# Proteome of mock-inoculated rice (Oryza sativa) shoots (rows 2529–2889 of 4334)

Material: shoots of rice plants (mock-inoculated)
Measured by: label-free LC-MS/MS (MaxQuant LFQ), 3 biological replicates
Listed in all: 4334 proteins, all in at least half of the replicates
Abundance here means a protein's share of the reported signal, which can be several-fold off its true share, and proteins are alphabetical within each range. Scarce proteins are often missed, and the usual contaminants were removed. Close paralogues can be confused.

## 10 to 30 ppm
gene	protein_id	protein
4CLL1	Q0DV32	4-coumarate--CoA ligase-like 1
ADF2	Q9AY76	Actin-depolymerizing factor 2
ADH2	Q0ITW7	Alcohol dehydrogenase 2
ALN	B9FDB8	Probable allantoinase
API5	Q6Z6S1	Apoptosis inhibitor 5-like protein API5
B1136D08.130	Q69LL7	CBS domain containing protein
BADH1	O24174	Betaine aldehyde dehydrogenase 1
BGLU12	Q7XKV4	Beta-glucosidase 12
BGLU5	Q5JK35	Beta-glucosidase 5
BSK1-2	Q336V9	Serine/threonine-protein kinase BSK1-2
CDSP32	Q84NN4	Thioredoxin-like protein CDSP32, chloroplastic
CESA8	Q84ZN6	Probable cellulose synthase A catalytic subunit 8 [UDP-forming]
CHLD	Q6ATS0	Magnesium-chelatase subunit ChlD, chloroplastic
CHMP1	Q84VG1	ESCRT-related protein CHMP1
CML8	Q338P8	Probable calcium-binding protein CML8
CYP93G1	Q0JFI2	Cytochrome P450 93G1
DHN1	Q6ESR4	Dehydrin DHN1
eif-1a-OF2	Q7Y1V2	Eukaryotic translation initiation factor 4C
ERDJ2	Q7XVN7	DnaJ protein ERDJ2
ERDJ3B	B9FHF3	DnaJ protein ERDJ3B
GLDH2/GLDH1	Q2QXY1	L-galactono-1,4-lactone dehydrogenase 2, mitochondrial
GRF11	Q6AWX8	Growth-regulating factor 11
GRXS10	Q0J3L4	Monothiol glutaredoxin-S10
GRXS12	Q2QX01	Monothiol glutaredoxin-S12, chloroplastic
GRXS7	Q851Y7	Monothiol glutaredoxin-S7, chloroplastic
HCAR	Q7XTG7	7-hydroxymethyl chlorophyll a reductase, chloroplastic
HDAC1	Q7Y0Y8	Histone deacetylase 1
HO1	Q69XJ4	Heme oxygenase 1, chloroplastic
infA	P0C380	Translation initiation factor IF-1, chloroplastic
IPP	Q0DYB1	Soluble inorganic pyrophosphatase
ISA3	B9G434	Isoamylase 3, chloroplastic
ISPD	Q5N8G1	2-C-methyl-D-erythritol 4-phosphate cytidylyltransferase, chloroplastic
LOC_Os03g03130	Q8H8G9	Os03g0123100 protein
LOC_Os03g03450	Q10SD6	anthranilate phosphoribosyltransferase
LOC_Os03g07800	Q10R21	Os03g0174100 protein
LOC_Os03g08810	Q10QR1	Expressed protein
LOC_Os03g14900	Q10NZ0	NB-ARC domain containing protein, expressed
LOC_Os03g15050	Q10NX2	phosphoenolpyruvate carboxykinase (ATP)
LOC_Os03g15120	Q10NW0	Imidazole glycerol phosphate synthase hisHF
LOC_Os03g15700	Q10NP6	Os03g0263500 protein
LOC_Os03g17710	Q10N19	Os03g0285900 protein
LOC_Os03g21990	Q10LQ8	Os03g0339100 protein
LOC_Os03g22430	Q10LK7	ATP-dependent Clp protease proteolytic subunit
LOC_Os03g25440	Q10KU0	Expressed protein
LOC_Os03g25450	Q10KT9	H/ACA ribonucleoprotein complex subunit 4, putative, expressed
LOC_Os03g40180	Q8H8S1	Ribosomal protein L15
LOC_Os03g48260	Q6AVI7	Expressed protein
LOC_Os03g48480	Q6AV57	Os03g0691400 protein
LOC_Os03g54910	Q75J20	Expressed protein
LOC_Os03g57100	Q10CF7	Os03g0784400 protein
LOC_Os03g59700	Q7XZG9	Peptidyl-prolyl cis-trans isomerase
LOC_Os03g60130	Q84TW3	Transcription elongation factor
LOC_Os03g60780	Q852A6	Armadillo/beta-catenin-like repeat family protein, expressed
LOC_Os03g60870	Q852B4	Os03g0823700 protein
LOC_Os03g60939	Q10BB4	Dolichol-phosphate mannosyltransferase subunit 1
LOC_Os03g61800	Q75LI0	Glycoside hydrolase family 28 protein, putative, expressed
LOC_Os03g62010	Q75LJ9	Harpin-induced protein 1 containing protein, expressed
LOC_Os03g62740	Q75LC6	GDSL-motif lipase/hydrolase family protein, putative, expressed
LOC_Os03g64320	Q10A91	Expressed protein
LOC_Os10g32710	Q8H919	Os10g0464100 protein
LOC_Os10g36780	Q337C4	Os10g0511600 protein
LOC_Os10g37330	Q7XCS4	Aldo/keto reductase family protein, putative, expressed
LOC_Os10g37340	Q7XCS3	Cys/Met metabolism PLP-dependent enzyme family protein, expressed
LOC_Os10g38140	Q945W3	glutathione transferase
LOC_Os10g38540	Q945W4	Glutathione S-transferase
LOC_Os11g01170	Q2QYY5	Os11g0102600 protein
LOC_Os11g03890	Q2RAY1	Heterogeneous nuclear ribonucleoprotein, putative, expressed
LOC_Os11g04980	Q2RAL6	Long-chain-fatty-acid--CoA ligase
LOC_Os11g05260	Q53PY7	2-carboxy-D-arabinitol-1-phosphatase
LOC_Os11g09329	Q2R9B5	Os11g0199700 protein
LOC_Os11g10750	Q2R8W8	Carboxypeptidase
LOC_Os11g10870	Q2R8V6	Dirigent protein
LOC_Os11g11020	Q2R8U1	Expressed protein
LOC_Os11g11100	Q2R8T2	BZIP transcription factor family protein, expressed
LOC_Os11g13670	Q53M20	Os11g0240600 protein
LOC_Os11g16410	Q53LS6	Os11g0265400 protein
LOC_Os11g17610	Q53Q78	ATP-dependent (S)-NAD(P)H-hydrate dehydratase
LOC_Os11g24450	Q53PA7	Mitochondrial carrier protein, expressed
LOC_Os11g24510	Q2R5M2	Carboxypeptidase
LOC_Os11g34720	Q2R2T5	Purple acid phosphatase
LOC_Os11g36060	Q2R2E7	Os11g0568600 protein
LOC_Os12g01500	Q2QYV1	Os12g0105700 protein
LOC_Os12g01950	Q2QYP9	Expressed protein
LOC_Os12g07110	Q2QX58	4-coumarate--CoA ligase
LOC_Os12g10560	Q2QW51	AP complex subunit sigma
LOC_Os12g10730	Q945X3	glutathione transferase
LOC_Os12g36950	Q2QNR7	CTP synthase
LOC_Os12g43440	Q2QLS8	Os12g0630100 protein
MCM4	Q5JKB0	DNA replication licensing factor MCM4
MCM7	Q2QNM1	DNA replication licensing factor MCM7
MGD1	Q69QJ7	Probable monogalactosyldiacylglycerol synthase 1, chloroplastic
mrp8	Q8GU64	ABC transporter C family member 13
MSRB5	Q10L32	Peptide methionine sulfoxide reductase B5
ndhH	P0C337	NAD(P)H-quinone oxidoreductase subunit H, chloroplastic
NFYB2	Q5QMG3	Nuclear transcription factor Y subunit B-2
OJ1081_B12.119	Q7F1J8	DnaJ protein family-like
Os01g0108000	Q657X5	Os01g0108000 protein
Os01g0121700	Q9ARU4	Os01g0121700 protein
Os01g0141100	A0A0P0UY25	Os01g0141100 protein
Os01g0142800	Q9FU86	Os01g0142800 protein
Os01g0155600	Q5ZCD9	Os01g0155600 protein
Os01g0207600	A0A0P0UZZ3	Os01g0207600 protein
Os01g0208400	Q8LRI2	Os01g0208400 protein
Os01g0209000	Q5QNA3	Mannosyltransferase
Os01g0214200	Q9LHY3	Os01g0214200 protein
Os01g0227300	Q5N7Z9	Os01g0227300 protein
Os01g0303800	Q657H4	Os01g0303800 protein
Os01g0322800	Q9AWQ3	WD40 repeat-containing protein SMU1
Os01g0323000	A0A0P0V1Q7	non-specific serine/threonine protein kinase
Os01g0360600	Q94DR2	Dephospho-CoA kinase
Os01g0585700	Q0JLN7	Os01g0585700 protein
Os01g0586600	A0A0P0V4K5	Os01g0586600 protein
Os01g0711400	A0A0P0V7A3	glycine dehydrogenase (aminomethyl-transferring)
Os01g0721900	Q8W0D1	Os01g0721900 protein
Os01g0734800	Q942C4	Glycosyltransferase
Os01g0739400	A0A0P0V805	Os01g0739400 protein
Os01g0740650	A0A0P0V7Z3	Os01g0740650 protein
Os01g0748900	Q94J22	Os01g0748900 protein
Os01g0763600	Q8LR39	glycerophosphodiester phosphodiesterase
Os01g0764400	Q5JN19	Chorismate mutase
Os01g0783600	Q5ZAV6	ferroxidase
Os01g0795400	Q0JIK4	Os01g0795400 protein
Os01g0801600/Os01g0939600/Os05g0495700	Q8S2G5	Probable glycerol-3-phosphate dehydrogenase [NAD(+)] 2, cytosolic
Os01g0855000	Q5N7U2	Os01g0855000 protein
Os01g0859200	Q94DD0	Os01g0859200 protein
Os01g0918200	Q8RZU9	Small ubiquitin-related modifier
Os01g0938200	Q8RUQ6	Os01g0938200 protein
Os01g0945800	Q5JKI1	Os01g0945800 protein
Os01g0954900	Q8RYK3	Os01g0954900 protein
Os01g0958100	Q5JK67	Os01g0958100 protein
Os01g0959900	Q5JN29	Os01g0959900 protein
Os02g0102400	Q6YU81	Os02g0102400 protein
Os02g0150300	Q0E3X3	Os02g0150300 protein
Os02g0173100	Q6H516	Os02g0173100 protein
Os02g0177800	Q6ETN1	Os02g0177800 protein
Os02g0179300	A0A0P0VFL2	Ubiquitin receptor RAD23
Os02g0186500	Q6ZIG4	Os02g0186500 protein
Os02g0188000	Q6ZHS1	Glycosyltransferase
Os02g0207400	A0A0P0VGA0	Glycosyltransferase
Os02g0224400	Q6Z8B5	Xaa-Pro dipeptidase
Os02g0229400	Q6H536	Os02g0229400 protein
Os02g0236000	Q6EUS6	Aspartate aminotransferase
Os02g0245100	Q6EUD4	Peroxin-7
Os02g0320300	Q6EQW2	Chalcone-flavonone isomerase family protein
Os02g0475300	Q6K741	Os02g0475300 protein
Os02g0506500	Q6K6K7	Ubiquitin-like modifier-activating enzyme 5
Os02g0521300	Q6H563	Os02g0521300 protein
Os02g0538000	Q6ER90	threonine--tRNA ligase
Os02g0541700	Q6ESZ6	Cytochrome b-c1 complex subunit 6
Os02g0543000	Q6ESY5	Os02g0543000 protein
Os02g0552000	Q6ZI33	Transmembrane 9 superfamily member
Os02g0564100	Q6Z7F4	PHD finger protein ALFIN-LIKE 7
Os02g0567800	Q6YTH5	Os02g0567800 protein
Os02g0578400	Q6EP57	Os02g0578400 protein
Os02g0590400	Q6YY78	Os02g0590400 protein
Os02g0623500	A0A0P0VLY2	Lysine--tRNA ligase
Os02g0652600	Q6H8H3	Os02g0652600 protein
Os02g0721700	Q6Z662	Os02g0721700 protein
Os02g0725200	Q6Z5K4	Os02g0725200 protein
Os02g0731600	Q0DXV3	Os02g0731600 protein
Os02g0743500	Q6Z2V2	non-specific serine/threonine protein kinase
Os02g0744000	Q6Z2U3	Os02g0744000 protein
Os02g0745000	Q0DXL7	Os02g0745000 protein
Os02g0760500	Q6K8D2	Os02g0760500 protein
Os02g0785800	Q6K8U8	Os02g0785800 protein
Os02g0813350	Q6K3E9	Os02g0813350 protein
Os02g0815200	Q6K6C4	Os02g0815200 protein
Os02g0816300	Q0DWG3	Os02g0816300 protein
Os02g0829800	Q6K9T5	Os02g0829800 protein
Os02g0831800	Q6K969	Homoserine kinase
Os02g0833300	Q6ESB7	Os02g0833300 protein
Os03g0117800	Q10SM2	Protein-ribulosamine 3-kinase, chloroplastic
Os03g0126300	A0A0P0VSL8	Os03g0126300 protein
Os03g0224300	Q0DTU6	Trehalose 6-phosphate phosphatase
Os03g0252800	Q10P01	Long chain base biosynthesis protein 1a
Os03g0279950	A0A0N7KH16	Os03g0279950 protein
Os03g0301700	Q10MN6	Probable protein phosphatase 2C 33
Os03g0328000	Q0DS76	Os03g0328000 protein
Os03g0376100	A0A0P0VYN8	Os03g0376100 protein
Os03g0391400	Q0DRE3	phospholipase D
Os03g0397600	A0A0P0VYH3	glucan endo-1,3-beta-D-glucosidase
Os03g0645100	Q10G39	Pyruvate dehydrogenase E1 component subunit beta-4, chloroplastic
Os03g0656100	Q0DPW6	Os03g0656100 protein
Os03g0683700	A0A0P0W1X5	Os03g0683700 protein
Os03g0690000	Q6AVK1	Costars family protein
Os03g0708100	Q10E49	Phytanoyl-CoA dioxygenase 1
Os03g0708600	Q53RK8	DEAD-box ATP-dependent RNA helicase 21
Os03g0711200	A0A0P0W249	1-phosphatidylinositol 4-kinase
Os03g0767500	Q7Y0D4	Thioredoxin-like protein HCF164, chloroplastic
Os03g0833100	Q0DM18	Os03g0833100 protein
Os04g0103300	Q0JFH4	Os04g0103300 protein
Os04g0131900	Q7XRN9	sterol 3beta-glucosyltransferase
Os04g0206700	Q7XWK2	Glycosyltransferase
Os04g0244400	Q7XW88	Prostaglandin E synthase 2
Os04g0306400	Q7XVP0	ribose-5-phosphate isomerase
Os04g0379900	Q40731	Stearoyl-[acyl-carrier-protein] 9-desaturase 5, chloroplastic
Os04g0382100	Q0JDR8	Os04g0382100 protein
Os04g0388900	Q0JDN9	Os04g0388900 protein
Os04g0404800	A0A0P0WAB9	Acetyl-coenzyme A synthetase
Os04g0405100	A0A0P0W9R6	Os04g0405100 protein
Os04g0416700	Q7X7T9	Os04g0416700 protein
Os04g0430200	Q0JD56	Os04g0430200 protein
Os04g0434900	A0A0P0WAQ1	Os04g0434900 protein
Os04g0446300	Q7XUX4	Signal peptidase complex subunit 2
Os04g0448600	Q7XV22	glutathione-specific gamma-glutamylcyclotransferase
Os04g0528300	Q0JBJ8	Os04g0528300 protein
Os04g0529500	A0A0P0WCN4	protein-serine/threonine phosphatase
Os04g0540600	Q7XR89	Aldehyde dehydrogenase
Os04g0555600	A0A0N7KJH4	Os04g0555600 protein
Os04g0606500	Q7X8W5	Os04g0606500 protein
Os04g0608500	A0A0P0WEK5	Os04g0608500 protein
Os04g0610500	Q0JA93	Methionine aminopeptidase
Os04g0614700	Q0JA59	Os04g0614700 protein
Os04g0616300	Q7XTP6	non-specific serine/threonine protein kinase
Os04g0620000	Q0JA19	Os04g0620000 protein
Os04g0682050	Q7XPW7	Anamorsin homolog 2
Os05g0155300	Q5WMY1	Os05g0155300 protein
Os05g0162200	A0A0P0WIK5	Os05g0162200 protein
Os05g0171200	Q65XR8	Os05g0171200 protein
Os05g0182000	Q5KQJ3	Os05g0182000 protein
Os05g0182100	Q5KQJ2	Os05g0182100 protein
Os05g0239150	B9FJG3	Zinc finger BED domain-containing protein RICESLEEPER 1
Os05g0270200	A0A0P0WK78	Os05g0270200 protein
Os05g0316200	Q5W6X4	Os05g0316200 protein
Os05g0378900	Q65XH1	Conserved oligomeric Golgi complex subunit 5
Os05g0400800	A0A0P0WM04	Os05g0400800 protein
Os05g0401000	B7F8G8	Os05g0401000 protein
Os05g0402900	Q0DIB3	Os05g0402900 protein
Os05g0413400	Q6AUB0	isopentenyl-diphosphate Delta-isomerase
Os05g0438800	Q75HX0	Actin
Os05g0455700	Q60EM2	uracil phosphoribosyltransferase
Os05g0463500	A0A0P0WNI4	Os05g0463500 protein
Os05g0467300	Q6I5I7	Os05g0467300 protein
Os05g0496500	Q84VF0	Latex-abundant protein-like protein
Os05g0500101	A0A0N7KL15	Os05g0500101 protein
Os05g0501400	Q60EJ2	Receptor-like serine/threonine-protein kinase
Os05g0507300	Q0DGW8	Os05g0507300 protein
Os05g0529200	Q65XC3	Delta(3)-Delta(2)-enoyl-CoA isomerase
Os05g0549000	Q0DG77	Os05g0549000 protein
Os05g0559900	Q6AT30	Os05g0559900 protein
Os05g0564400	Q6AUF8	Os05g0564400 protein
Os05g0587100	Q6L5C4	Probable protein phosphatase 2C 52
Os06g0103400	Q8H632	Os06g0103400 protein
Os06g0111400	Q9LI02	Os06g0111400 protein
Os06g0114500	Q9LWT2	Os06g0114500 protein
Os06g0115200	Q8H668	Os06g0115200 protein
Os06g0121100	A3B7V8	Os06g0121100 protein
Os06g0130500	Q9SNN7	Peptidyl-prolyl cis-trans isomerase
Os06g0150400	Q5VML4	Os06g0150400 protein
Os06g0163200	Q0DEB5	Os06g0163200 protein
Os06g0164100	Q5VRS7	Serine/threonine-protein phosphatase
Os06g0210100	Q69TX8	Os06g0210100 protein
Os06g0214300	Q69Y21	Os06g0214300 protein
Os06g0260500	A0A0P0WUT4	very-long-chain 3-oxoacyl-CoA synthase
Os06g0306300	Q0DCP0	Peroxidase
Os06g0334300	Q5Z755	Os06g0334300 protein
Os06g0496000	Q651K5	Os06g0496000 protein
Os06g0564500	Q5Z8Y9	cysteine synthase
Os06g0592400	Q0DB86	Os06g0592400 protein
Os06g0644100	Q67WN6	Os06g0644100 protein
Os06g0707200	Q5Z8T7	Os06g0707200 protein
Os07g0106700	A3BFT9	Dirigent protein
Os07g0111900	Q8GRN5	Flavin-containing monooxygenase
Os07g0189800	Q6Z4D5	Os07g0189800 protein
Os07g0196200	Q6ZDP0	Os07g0196200 protein
Os07g0211800	B7EB72	Os07g0211800 protein
Os07g0260300	Q7F229	Os07g0260300 protein
Os07g0438500	Q0D6U7	Os07g0438500 protein
Os07g0469100	Q6ZL81	Os07g0469100 protein
Os07g0490400	Q7XHR0	peptidylprolyl isomerase
Os07g0516900	A0A0N7KNJ2	Os07g0516900 protein
Os07g0520400	Q8H513	Os07g0520400 protein
Os07g0531500	Q8GVN7	Os07g0531500 protein
Os07g0531600	Q8GVN6	Os07g0531600 protein
Os07g0534000	A0A0P0X7D0	Os07g0534000 protein
Os07g0558800	Q6Z407	Os07g0558800 protein
Os07g0581300	Q7XI89	Os07g0581300 protein
Os07g0585100	Q0D536	Os07g0585100 protein
Os07g0608300	Q6YSE8	Os07g0608300 protein
Os07g0608400	Q6YTY3	PHD finger protein ALFIN-LIKE 9
Os07g0626500	Q8LI36	non-specific serine/threonine protein kinase
Os07g0647500	Q7XIQ1	Os07g0647500 protein
Os07g0664400	Q0D3V0	Os07g0664400 protein
Os07g0671800	A0A0P0XAA0	Os07g0671800 protein
Os07g0688800	Q8H5F0	Os07g0688800 protein
Os07g0694300	A0A0N7KP42	Peroxidase
Os08g0120600	Q6YPF1	Fructose-bisphosphate aldolase
Os08g0139100	Q6ZKI1	Os08g0139100 protein
Os08g0154700	Q0J7Y5	Sm-like protein LSM2
Os08g0192900	Q6Z1C0	Nucleolin 1
Os08g0250200	Q0J6X7	ATP synthase subunit epsilon, mitochondrial
Os08g0320100	Q6Z0P6	Os08g0320100 protein
Os08g0320400	A0A0P0XEA1	indole-3-glycerol-phosphate synthase
Os08g0323266	A0A0P0XEL7	Signal recognition particle subunit SRP68
Os08g0417000	Q7EYC9	2-oxoglutarate-dependent dioxygenase DAO
Os08g0424200	Q0J5L9	Os08g0424200 protein
Os08g0430200	Q6ZKC1	Ubiquitin receptor RAD23
Os08g0434300	Q0J5H3	Malate dehydrogenase
Os08g0484500	Q6YTT3	Phospho-2-dehydro-3-deoxyheptonate aldolase
Os08g0492100	Q6Z8U4	Os08g0492100 protein
Os08g0496900	Q9XGQ5	Transmembrane 9 superfamily member
Os08g0524200	Q7F1F1	Cytochrome b561 and DOMON domain-containing protein
Os08g0524400	Q84QW4	Os08g0524400 protein
Os08g0544900	Q6ZBH5	Hydroxymethylglutaryl-CoA synthase
Os08g0566000	Q0J3L2	Os08g0566000 protein
Os09g0244900	B7EPE7	Os09g0244900 protein
Os09g0298400	Q69VQ7	Os09g0298400 protein
Os09g0375100	A0A0P0XLD9	Os09g0375100 protein
Os09g0380000	A0A0P0XLW3	Os09g0380000 protein
Os09g0411650	Q6ESK6	Os09g0411650 protein
Os09g0424600	Q69QI6	Os09g0424600 protein
Os09g0455900	Q67TQ8	Os09g0455900 protein
Os09g0487500	Q0J0R1	Os09g0487500 protein
Os09g0497400	A0A0P0XQ17	ER membrane protein complex subunit 3
Os09g0501850	A3C0C6	peptidylprolyl isomerase
Os09g0513600	A0A0P0XPP4	Os09g0513600 protein
Os09g0516300	Q69IL3	Os09g0516300 protein
Os09g0533300	Q69SH3	Os09g0533300 protein
Os09g0538000	Q69JF3	Os09g0538000 protein
Os09g0542000	Q651C3	Os09g0542000 protein
Os09g0551300	Q69MP1	Os09g0551300 protein
Os09g0570300	Q0IZG6	Os09g0570300 protein
Os10g0416100	A0A0P0XUN5	Os10g0416100 protein
Os10g0465800	A0A0P0XW06	Os10g0465800 protein
Os10g0498500	A0A0P0XWE4	Os10g0498500 protein
Os11g0116550	B9G923	Os11g0116550 protein
Os11g0162200	Q0IUE3	Cytochrome b-c1 complex subunit 6
Os11g0250000	A0A0N7KSQ1	Os11g0250000 protein
Os11g0482100	Q0ISQ1	Os11g0482100 protein
Os11g0646300	B9FNG0	Os11g0646300 protein
Os12g0131701	A0A0P0Y6T6	Os12g0131701 protein
Os12g0145700	Q2QXR8	Pyruvate kinase 2, cytosolic
Os12g0169000	A0A0P0Y7J9	Os12g0169000 protein
Os12g0171200	A0A0P0Y7I6	Os12g0171200 protein
Os12g0263050	C7JA12	Os12g0263050 protein
Os12g0428600	Q0INM5	HECT-type E3 ubiquitin transferase
Os12g0528400	C7JA70	Os12g0528400 protein
Os12g0534000	Q0IMW8	Os12g0534000 protein
Os12g0554800	Q0IMQ3	Os12g0554800 protein
OSJNBa0042L16.6	Q7XUT4	OSJNBa0042L16.6 protein
OSJNBa0049B20.19	Q9XHX4	Isocitrate dehydrogenase [NADP]
P0702B09.41-2	Q5VR53	dihydropyrimidinase
PAO	Q0DV66	Pheophorbide a oxygenase, chloroplastic
PDF1A	B6RGY0	Peptide deformylase 1A, chloroplastic
PP2A3	Q0E2S4	Serine/threonine-protein phosphatase PP2A-3 catalytic subunit
PRMT5	Q6YXZ7	Protein arginine N-methyltransferase 5
prx122	Q6K4J4	Peroxidase
prx45	Q5U1P8	Peroxidase
PYRD	Q7XKC8	Dihydroorotate dehydrogenase (quinone), mitochondrial
RAC5	Q6EP31	Rac-like GTP-binding protein 5
RFC1	Q2R2B4	Replication factor C subunit 1
RIBA1	Q6Z234	Probable bifunctional riboflavin biosynthesis protein RIBA 1, chloroplastic
rpl33	P0C457	Large ribosomal subunit protein bL33c
RPS27AA	Q9ARZ9	Ubiquitin-ribosomal protein eS31z fusion protein
rps7-A	P0C491	Small ribosomal subunit protein uS7cz/uS7cy
SPT16	Q7X923	FACT complex subunit SPT16
SSII-1	Q7XE48	Soluble starch synthase 2-1, chloroplastic/amyloplastic
STT3B	Q7XQ88	Dolichyl-diphosphooligosaccharide--protein glycosyltransferase subunit STT3B
TIM13	Q9XGY5	Mitochondrial import inner membrane translocase subunit Tim13
XAX1	Q6Z7I3	Beta-1,2-xylosyltransferease XAX1
ycf3	P12203	Photosystem I assembly protein Ycf3